**Proteins co-purifying with Avi-tagged PLEKHS1 from PTEN-null mouse prostate**

Streptavidin pull-downs were taken from the prostates of mice with Avi-tagged endogenous PLEKHS1 and a prostate Pten deletion, and compared with pull-downs from untagged Pten-deleted prostates. Without PTEN, PIP3 builds up and PI3K signalling is chronically active. PLEKHS1 is a PH-domain adaptor whose phosphorylated YXXM motif can bind the SH2 domains of p85 regulatory subunits and activate class IA PI3K.

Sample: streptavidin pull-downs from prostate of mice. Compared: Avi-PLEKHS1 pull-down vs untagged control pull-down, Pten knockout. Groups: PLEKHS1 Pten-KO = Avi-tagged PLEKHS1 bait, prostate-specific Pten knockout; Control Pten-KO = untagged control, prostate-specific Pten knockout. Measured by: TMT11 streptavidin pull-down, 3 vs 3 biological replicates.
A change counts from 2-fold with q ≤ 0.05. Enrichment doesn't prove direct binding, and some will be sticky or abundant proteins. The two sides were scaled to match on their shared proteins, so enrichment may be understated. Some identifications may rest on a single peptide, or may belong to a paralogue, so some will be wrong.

Of 3476 proteins tested, 22 were enriched.

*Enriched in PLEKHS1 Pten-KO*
14-3-3 protein eta (Ywhah): 32-fold, 3/3 agree, q=8e-05; 14-3-3 protein zeta/delta (Ywhaz): 22-fold, 3/3 agree, q=0.0004; 14-3-3 protein beta/alpha (Ywhab): 20-fold, 3/3 agree, q=7e-05; 14-3-3 protein gamma (Ywhag): 17-fold, 3/3 agree, q=0.0003; 14-3-3 protein epsilon (Ywhae): 16-fold, 3/3 agree, q=7e-05; Pleckstrin homology domain-containing family S member 1 (Plekhs1): 15-fold, 3/3 agree, q=0.0004; 14-3-3 protein theta (Ywhaq): 15-fold, 3/3 agree, q=0.001; Phosphatidylinositol 3-kinase regulatory subunit alpha (Pik3r1): 10-fold, 3/3 agree, q=0.0007; Phosphatidylinositol 3-kinase regulatory subunit beta (Pik3r2): 7-fold, 3/3 agree, q=0.002; Phosphatidylinositol 4,5-bisphosphate 3-kinase catalytic subunit alpha isoform (Pik3ca): 5.7-fold, 3/3 agree, q=0.006; Phosphatidylinositol 4,5-bisphosphate 3-kinase catalytic subunit beta isoform (Pik3cb): 4.8-fold, 3/3 agree, q=0.002; 14-3-3 protein sigma (Sfn): 4.6-fold, 3/3 agree, q=0.002; Glutathione peroxidase 1 (Gpx1): 4.1-fold, 3/3 agree, q=0.01; Protein Shroom4 (Shroom4): 3.3-fold, 3/3 agree, q=0.04; Cytochrome c oxidase assembly factor 7 (Coa7): 3.3-fold, 3/3 agree, q=0.002; Phosphatidylinositol 5-phosphate 4-kinase type-2 gamma (Pip4k2c): 3.2-fold, 3/3 agree, q=0.003; DDB1- and CUL4-associated factor 11 (Dcaf11): 3-fold, 3/3 agree, q=0.006; Mitogen-activated protein kinase kinase kinase 4 (Map3k4): 3-fold, 3/3 agree, q=0.02; Protein MEMO1 (Memo1): 2.9-fold, 3/3 agree, q=0.002; TNF receptor-associated factor 2 (Traf2): 2.6-fold, 3/3 agree, q=0.03.
Myeloid leukemia factor 2 (Mlf2): 2.5-fold, 3/3 agree, q=0.008; Signal transducer and activator of transcription 3 (Stat3): 2.1-fold, 3/3 agree, q=0.03.

Besides PLEKHS1 and the 14-3-3 family, the bait pulls down class IA PI3K. The p85α (Pik3r1) and p85β (Pik3r2) regulatory subunits and the p110α and p110β catalytic subunits are enriched. This fits recruitment of PI3K through the YXXM motif of PLEKHS1 in PTEN-null tissue.